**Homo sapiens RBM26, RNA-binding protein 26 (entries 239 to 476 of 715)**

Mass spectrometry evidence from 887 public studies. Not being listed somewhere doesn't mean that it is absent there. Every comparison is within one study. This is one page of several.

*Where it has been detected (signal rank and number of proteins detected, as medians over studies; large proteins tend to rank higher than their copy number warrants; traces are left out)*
- ventricular zone: #1300 of 2600 (1 study)
- A375R cells: #2000 of 5600 (1 study)
- SQ20B cells: #1500 of 3200 (1 study)
- SUP-T1 cells: #1400 of 2700 (2 studies, 1100 to 1600)
- peripheral blood mononuclear cells: #2000 of 6100 (4 studies, 1300 to 3300)
- differentiated neural progenitor cells: #2000 of 5900 (1 study)
- U-87 MG cells: #2300 of 7900 (2 studies, 2000 to 2700)
- melanoma: #2300 of 7400 (2 studies, 2000 to 2500)
- HEL cells: #1900 of 5500 (1 study)
- H460 cells: #1800 of 4800 (2 studies, 1300 to 2400)
- medulloblastoma tumor: #2400 of 8300 (1 study)
- HAP1 cells: #2200 of 7100 (11 studies, middle half 1500 to 2500)
- K562 cells: #2200 of 6900 (18 studies, middle half 1700 to 2700)
- iPSC-derived astrocytes (Homo sapiens with JC polyomavirus): #2300 of 7600 (1 study)
- KARPAS-45 cells: #1500 of 3400 (1 study)
- Patu-T cells: #1400 of 2800 (1 study)
- OCI-AML5 cells: #2100 of 5900 (1 study)
- Hs 578T cells: #2000 of 5600 (2 studies, 1300 to 2700)
- SKM-1 cells: #2100 of 6000 (1 study)
- MRC-5 cells: #1900 of 4700 (2 studies, 1400 to 2300)
- MEG-01 cells: #2300 of 7300 (2 studies, 1700 to 3000)
- OVSAHO cells: #1900 of 5000 (1 study)
- SEM cells: #2500 of 8100 (1 study)
- MIA PaCa-2 cells: #2000 of 5600 (8 studies, middle half 1700 to 2700)
- DAOY cells: #2300 of 7000 (1 study)
- NB1 cells: #2500 of 8300 (2 studies, 1600 to 3400)
- choroid plexus organoids: #2200 of 6300 (1 study)
- HL-60 cells: #2000 of 5500 (4 studies, 640 to 3200)
- DLD-1 cells: #1900 of 4600 (7 studies, 1500 to 3400)
- astrocytes (Homo sapiens with Severe acute respiratory syndrome coronavirus 2): #2100 of 5600 (1 study)
- lentoid bodies: #2600 of 8700 (1 study)
- AML blasts: #2100 of 5800 (2 studies, 1700 to 2600)
- iPSC-derived podocytes: #1600 of 3400 (1 study)
- iPSC-derived cardiomyocytes: #2200 of 6100 (4 studies, 1700 to 3200)
- Huh1 cells: #2100 of 5900 (2 studies, 1200 to 3000)
- HSMM-C3 cells: #1800 of 4100 (1 study)
- HSB-2 cells: #1600 of 3300 (1 study)
- mesenchymal stem cells: #2300 of 6900 (2 studies, 2200 to 2500)
- A431 cells: #2500 of 8000 (2 studies, 2300 to 2700)
- MOLM-13 cells: #2200 of 5800 (3 studies, 1600 to 3100)
- T24 cells: #2100 of 5700 (3 studies, 1200 to 3600)
- RH36 cells: #1900 of 4300 (1 study)
- peripheral blood leukocytes: #1800 of 4100 (1 study)
- SK-N-BE(2) cells (Homo sapiens with Human alphaherpesvirus 3): #2100 of 5600 (1 study)
- iPS cells: #1600 of 3400 (5 studies, 1200 to 3000)
- glioblastoma cells: #2400 of 7200 (3 studies, 1300 to 3300)
- pluripotent stem cell-derived neurons: #1800 of 4100 (1 study)
- OCI-AML3 cells: #2000 of 5100 (2 studies, 1800 to 2300)
- osteoblasts: #2400 of 7100 (1 study)
- HMy2.C1R cells: #2500 of 7700 (1 study)
- HFF-1 cells (Homo sapiens with Human betaherpesvirus 5): #2100 of 5100 (1 study)
- HMC3 cells: #2600 of 8100 (2 studies, 2000 to 3200)
- skin tumor: #2300 of 6500 (1 study)
- NCI-H1975 cells: #2600 of 7900 (1 study)
- HSC-6 cells: #1600 of 3200 (1 study)
- MDA-MB-231 cells: #2200 of 5600 (20 studies, middle half 1800 to 2900)
- EBC-1 cells: #2400 of 7100 (1 study)
- U251 cells: #2400 of 6600 (2 studies, 1700 to 3000)
- RMG-1 cells: #1500 of 2500 (1 study)
- keratinocytes: #1900 of 4200 (3 studies, 1700 to 2300)
- HD-MB03 cells: #1900 of 4300 (2 studies, 1600 to 2200)
- Flp-In 293 cells: #2600 of 7700 (1 study)
- skin fibroblasts: #1900 of 4100 (3 studies, 1500 to 2400)
- iPSC-derived microglia: #2400 of 6700 (2 studies, 1000 to 3800)
- H1944 cells: #1500 of 2700 (1 study)
- MFM223 and MDA-MB-231 cells: #2500 of 6900 (1 study)
- AGS cells: #2100 of 5300 (3 studies, 1700 to 2400)
- LUHMES cells: #2000 of 4700 (2 studies, 1600 to 2500)
- CD34+ bone marrow cells: #1900 of 4100 (1 study)
- BJ-5ta cells: #2400 of 6400 (1 study)
- RD cells: #2600 of 7700 (2 studies, 2000 to 3200)
- prostate cancer cells: #2700 of 8400 (2 studies, 1900 to 3600)
- bone marrow mesenchymal stem cells: #2200 of 5500 (2 studies, 1700 to 2700)
- SK-OV-3 cells: #2100 of 4800 (3 studies, 1200 to 3100)
- brainstem organoids: #1600 of 3000 (1 study)
- iPSC-derived neurons: #2500 of 6800 (6 studies, 1000 to 3200)
- head and neck squamous cell carcinoma tumor: #2900 of 9200 (1 study)
- acute myeloid leukemia cells: #2000 of 4300 (1 study)
- ovarian tumor: #2600 of 7300 (3 studies, 2200 to 4700)
- DKFZ-BT40 cells: #2300 of 5600 (1 study)
- HFF-1 cells (Homo sapiens with Monkeypox virus): #1700 of 3000 (1 study)
- JSQ-3 cells: #1700 of 3300 (1 study)
- QBI-293 cells: #2500 of 7000 (1 study)
- CD4+ T cells: #2700 of 7700 (2 studies, 2100 to 3200)
- naive T cells: #2200 of 5400 (1 study)
- A431/CCKBR cells: #1800 of 3500 (1 study)
- A549 cells (Homo sapiens with Influenza A virus): #2600 of 7100 (4 studies, 1000 to 2700)
- low-grade serous ovarian carcinoma cell lines: #2200 of 5500 (1 study)
- liver sinusoidal endothelial cells: #2500 of 6800 (1 study)
- iPSC-derived cortical neurons: #2200 of 5500 (2 studies, 1800 to 2700)
- SNU-387 cells: #2400 of 6300 (2 studies, 2300 to 2500)
- CD4+CCR6+ T cells: #2200 of 5000 (1 study)
- spleen: #1800 of 3200 (1 study)
- astrocytes: #2300 of 5600 (1 study)
- T47D cells: #2300 of 5600 (5 studies, 2100 to 3600)
- neural stem cell spheroids: #1600 of 2600 (1 study)
- HFF-1 cells: #2300 of 5400 (3 studies, 1500 to 4100)
- pluripotent stem cells: #2300 of 5600 (1 study)
- dermal microvascular endothelial cells: #2600 of 6700 (2 studies, 1500 to 3600)
- MCF-7 cells: #2500 of 6600 (19 studies, middle half 2200 to 3000)
- AsPC-1 cells: #2300 of 5300 (2 studies, 2100 to 2500)
- THP-1 macrophages: #2300 of 5500 (7 studies, 850 to 3400)
- cancer-associated fibroblasts: #2600 of 6700 (2 studies, 1300 to 3800)
- cholangiocytes: #2700 of 7500 (1 study)
- MUTZ-3 cells: #2000 of 4200 (1 study)
- PNT1A cells: #2300 of 5300 (1 study)
- intermediate monocytes: #2000 of 4100 (1 study)
- Caco-2 cells (Homo sapiens with Severe acute respiratory syndrome coronavirus 2): #2300 of 5100 (4 studies, 1100 to 2600)
- UM-UC-3 cells: #2000 of 4100 (2 studies, 1900 to 2200)
- HCC1937 cells: #2000 of 4100 (1 study)
- EA.hy926 cells: #2800 of 7900 (2 studies)
- midbrain organoids: #2500 of 6300 (1 study)
- lung: #3200 of 9800 (2 studies, 2100 to 4200)
- COR-L24 cells: #2900 of 8500 (1 study)
- THP-1 cells (Homo sapiens with Semliki Forest virus): #2200 of 4900 (1 study)
- iPSC-derived myoblasts: #2400 of 5700 (1 study)
- patient-derived tumoroids: #2600 of 6600 (1 study)
- JHOC-5 cells: #2700 of 6900 (2 studies, 2500 to 2900)
- ES-2 cells: #2300 of 4800 (1 study)
- A549 cells (Homo sapiens with Human adenovirus C serotype 5): #2400 of 5600 (1 study)
- epithelium overlying fibroblastic foci: #1600 of 2500 (1 study)
- SK-HEP-1 cells: #2000 of 3600 (1 study)
- memory T cells: #2400 of 5500 (1 study)
- HepG2 cells: #2800 of 7200 (15 studies, middle half 2400 to 3300)
- CD8+ CAR-T cells: #2600 of 6400 (1 study)
- HT-29 cells: #2900 of 7500 (5 studies, 840 to 3300)
- colorectal cancer organoids: #2600 of 6300 (2 studies, 1900 to 3400)
- ERα-CALUX cells: #2300 of 4700 (1 study)
- PANC-1 cells: #2800 of 7200 (4 studies, 2100 to 3900)
- colon organoids: #2400 of 5400 (2 studies, 2000 to 2900)
- Huh7 xenograft tumor (Homo sapiens with Mus musculus): #2200 of 4400 (1 study)
- A549 cells: #2700 of 6700 (20 studies, middle half 1500 to 3200)
- BLM cells: #2900 of 7700 (1 study)
- skeletal muscle: #2400 of 5100 (1 study)
- BE(2)-C cells: #2500 of 5400 (2 studies, 1800 to 3100)
- C-28/I2 cells: #2100 of 3800 (1 study)
- iPSC-derived astrocytes: #2600 of 6100 (2 studies, 1700 to 3600)
- A673 cells: #2600 of 5900 (2 studies, 2500 to 2700)
- placenta barrier model: #2900 of 7000 (1 study)
- SK-BR-3 cells: #2600 of 5700 (2 studies, 2100 to 3100)
- brain organoids (Homo sapiens with Oropouche virus): #2500 of 5200 (1 study)
- SK-MEL-2 cells: #3100 of 8000 (1 study)
- induced regulatory T cells: #2100 of 3500 (1 study)
- HUVEC-CS cells: #2700 of 5900 (1 study)
- HEK293 Flp-In cells: #3200 of 8400 (1 study)
- EGI-1 cells: #2700 of 5800 (1 study)
- H4 neuroglioma cells: #2100 of 3500 (1 study)
- Calu-3 cells (Homo sapiens with Severe acute respiratory syndrome coronavirus 2): #3000 of 7400 (3 studies, 2400 to 5000)
- Caco-2 cells: #2500 of 5200 (5 studies, 1300 to 3100)
- intrahepatic cholangiocarcinoma cell lines: #1800 of 2700 (1 study)
- KGN cells: #2400 of 4600 (2 studies)
- transplanted colon organoids: #2400 of 4700 (1 study)
- glioma stem cells: #2600 of 5300 (2 studies, 2200 to 3000)
- sperm: #2800 of 6300 (2 studies, 2600 to 3100)
- trophoblast stem cells: #2600 of 5200 (2 studies, 1900 to 3300)
- hematopoietic stem cells: #2100 of 3500 (1 study)
- MDA-MB-415 cells: #2300 of 4000 (1 study)
- HFFF2 cells (Homo sapiens with Human betaherpesvirus 5): #3000 of 6800 (1 study)
- 143B cells: #2400 of 4500 (1 study)
- UPMM2 cells: #2000 of 3000 (1 study)
- HPNE cells: #2500 of 4900 (1 study)
- cerebellum: #2200 of 3800 (1 study)
- A549 cells (Homo sapiens with Influenza B virus): #2600 of 5300 (1 study)
- NCI-H2030 cells: #2900 of 6500 (2 studies, 2600 to 3200)
- lung microvascular endothelial cells: #2500 of 4600 (1 study)
- PC-3 cells: #3000 of 6900 (5 studies, 1500 to 3700)
- articular chondrocytes: #3100 of 7200 (1 study)
- NCI-H292 cells: #2800 of 6000 (1 study)
- HCT-15 cells: #2800 of 5900 (2 studies, 2600 to 3000)
- LX-2 cells: #3100 of 7300 (2 studies, 2900 to 3300)
- esophagus: #2800 of 5800 (3 studies, 2200 to 3800)
- NCI-H838 cells: #2000 of 3100 (1 study)
- SeAx cells: #2200 of 3500 (1 study)
- iPSC-derived cardiomyocyte differentiation culture: #2400 of 4400 (1 study)
- KURAMOCHI cells: #2600 of 5100 (1 study)
- chronic lymphocytic leukemia cells: #2300 of 3800 (3 studies, 1900 to 2500)
- patient-derived glioblastoma cells: #2400 of 4100 (1 study)
- activated CD4+ T cells: #2200 of 3400 (1 study)
- luminal progenitor cells: #2800 of 5800 (1 study)
- pancreas: #2900 of 6300 (2 studies, 2900 to 3000)
- breast tumor: #2500 of 4600 (3 studies, 2200 to 2800)
- brain endothelial cells: #3400 of 8500 (1 study)
- SUM159PT cells: #2800 of 5600 (5 studies, 1600 to 3500)
- UPMD2 cells: #2100 of 3200 (1 study)
- skin organoid epidermis: #3100 of 7100 (1 study)
- aortic endothelial cells: #2900 of 6100 (2 studies, 2400 to 3400)
- CD8+ T cell clones: #2000 of 2800 (1 study)
- iPSC-derived macrophages: #3200 of 7200 (2 studies, 2900 to 3400)
- BT-474 cells: #2900 of 5800 (4 studies, 1700 to 3800)
- pancreatic islets: #2800 of 5800 (2 studies, 1400 to 4300)
- hepatocytes: #2700 of 5200 (1 study)
- granulosa cells: #2700 of 5200 (2 studies, 2400 to 2900)
- hippocampal graft (Homo sapiens with Mus musculus): #3300 of 7600 (1 study)
- A549-ACE2 cells (Homo sapiens with Severe acute respiratory syndrome-related coronavirus): #2600 of 4800 (1 study)
- imBMEP-A cells: #2200 of 3500 (1 study)
- urothelial tumoroids: #2300 of 3800 (1 study)
- prefrontal cortex: #3500 of 8500 (1 study)
- N/TERT keratinocytes: #2600 of 4700 (1 study)
- HCCLM3 cells: #2900 of 5800 (1 study)
- endothelial cells: #2500 of 4300 (1 study)
- HEK293T cells (Homo sapiens with Severe acute respiratory syndrome coronavirus 2): #2800 of 5200 (1 study)
- dentate gyrus: #2700 of 4900 (1 study)
- endothelial colony forming cells: #3500 of 8300 (1 study)
- kidney: #2600 of 4500 (1 study)
- RPE1 cells: #2700 of 5100 (2 studies, 2700 to 2800)
- GAMG cells: #3300 of 7400 (1 study)
- pheochromocytoma cells: #2300 of 3600 (1 study)
- kidney endothelial cells: #3600 of 8500 (1 study)
- coronary artery endothelial cells: #2700 of 4800 (2 studies, 2000 to 3300)
- SCC61 cells: #2200 of 3300 (1 study)
- HBEC3-KT cells: #2600 of 4600 (1 study)
- monocyte-derived macrophages: #2900 of 5700 (3 studies, 2500 to 3700)
- colorectal tumor: #3500 of 8000 (2 studies, 3100 to 3900)
- dermal fibroblasts: #3000 of 5900 (5 studies, 1500 to 4100)
- brain: #2400 of 3800 (1 study)
- CHME3 cells: #2400 of 3800 (1 study)
- enteroids: #3100 of 6300 (1 study)
- IMR-32 cells: #2200 of 3200 (1 study)
- skeletal muscle fibers: #2200 of 3200 (1 study)
- VL-17A cells: #3100 of 6100 (1 study)
- SCC-25 cells: #2200 of 3300 (1 study)
- low-density neutrophils: #2200 of 3200 (1 study)
- SW48 cells: #2300 of 3400 (1 study)
- OV81.2 cells: #3400 of 7200 (1 study)
- LGG275 astrocytoma cells: #2900 of 5300 (1 study)
- OVCAR-3 cells: #3700 of 8700 (2 studies, 3400 to 4000)
- nasal epithelium ALI culture (Homo sapiens with Severe acute respiratory syndrome coronavirus 2): #2600 of 4300 (1 study)
- cultured adipocytes: #3100 of 6000 (1 study)
- NBL-S cells: #2500 of 3900 (1 study)
- LS174T cells: #2700 of 4700 (2 studies, 2300 to 3200)
- lung endothelial cells: #3700 of 8500 (1 study)
- skin-derived mast cells: #2500 of 4100 (1 study)
- hepatic progenitor cells: #2300 of 3400 (1 study)
- HGEK-16 gingival keratinocytes (Homo sapiens with Aggregatibacter actinomycetemcomitans): #2300 of 3300 (1 study)
- iPSC-derived endothelial cells: #3300 of 6700 (1 study)
- HUVEC: #3200 of 6500 (5 studies, 1500 to 3500)
- nasal epithelium ALI culture: #2600 of 4300 (1 study)
- brain microvascular endothelial cells: #3300 of 6500 (2 studies, 3200 to 3400)